Homo sapiens PLCD4 – 1-phosphatidylinositol 4,5-bisphosphate phosphodiesterase delta-4

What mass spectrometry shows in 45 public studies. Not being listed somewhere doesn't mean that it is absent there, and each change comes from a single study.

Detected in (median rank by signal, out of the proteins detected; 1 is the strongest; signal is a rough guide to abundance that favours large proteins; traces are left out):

- soleus muscle — no. 590 of 4700 (2 studies, 220 to 950)
- type 2 skeletal muscle fibers — no. 520 of 1900 (1 study)
- type 1 skeletal muscle fibers — no. 570 of 1900 (1 study)
- mammary xenograft tumor (Homo sapiens with Mus musculus) — no. 1500 of 8100 (1 study)
- skeletal muscle fibers — no. 870 of 2300 (6 studies, 440 to 1300)
- skeletal muscle — no. 880 of 2100 (16 studies, middle half 630 to 1000)
- muscle-tendon tissue — no. 1400 of 3000 (1 study)
- articular chondrocytes — no. 3100 of 7200 (1 study)
- sperm — no. 3100 of 5000 (3 studies, 2700 to 3300)
- brain — no. 3400 of 5500 (2 studies, 2500 to 4200)
- SH-SY5Y cells — no. 4100 of 8200 (4 studies, 3200 to 6000)
- midbrain organoids — no. 3900 of 6300 (1 study)
- kidney cortex — no. 4100 of 6200 (1 study)
- iPSC-derived midbrain progenitor cells — no. 4500 of 6700 (1 study)

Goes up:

- cisplatin vs dimethylformamide vehicle, in human A549 lung carcinoma cells: 1.8x (n=5)
- testosterone, follistatin and myokine cocktail combined vs untreated, in human embryonic stem cell-derived skeletal muscle myotubes (GENEA016 line) differentiated in culture: 1.7x (n=3)
- differentiation day 2 (48 h) vs proliferating myoblasts (day -1), in immortalized human KM155C25 skeletal muscle satellite cells: 1.7x (n=3)
- differentiation day 3 (72 h) vs proliferating myoblasts (day -1), in immortalized human KM155C25 skeletal muscle satellite cells: 2.3x (n=3)
- differentiation day 4 (96 h) vs proliferating myoblasts (day -1), in immortalized human KM155C25 skeletal muscle satellite cells: 2.8x (n=3)
- retinoic acid (7 days) vs vehicle, in human SH-SY5Y neuroblastoma cells: quantified only in RA 7 d (n=3)
- heterozygous USP7 knockout vs wild type, differentiated, in human SH-SY5Y neuroblastoma cells: 1.9x (n=3)

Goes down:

- rosiglitazone vs DMSO (8 days), in in vitro differentiated human SGBS adipocytes: 1.8x (n=3)
- 10 µM TBBPA vs DMSO (8 days), in in vitro differentiated human SGBS adipocytes: 3.4x (n=4)
- 10 µM TCBPA vs DMSO (8 days), in in vitro differentiated human SGBS adipocytes: 2.8x (n=4)
- differentiated vs undifferentiated, wild type, in human SH-SY5Y neuroblastoma cells: 1.6x (n=3)
- differentiation for 10 days vs undifferentiated, wild type, in human SH-SY5Y neuroblastoma cells: 2.2x (n=3)
- temozolomide for 6 days vs untreated, in human U251 glioblastoma cells under continuous temozolomide treatment: quantified only in Day 0 (n=5)
- TBXT-inhibiting DARPin D4 vs control DARPin E3_5, both with IGFBP3 knockout, in human UM-Chor1 chordoma cells expressing Cas9: 1.9x (n=3)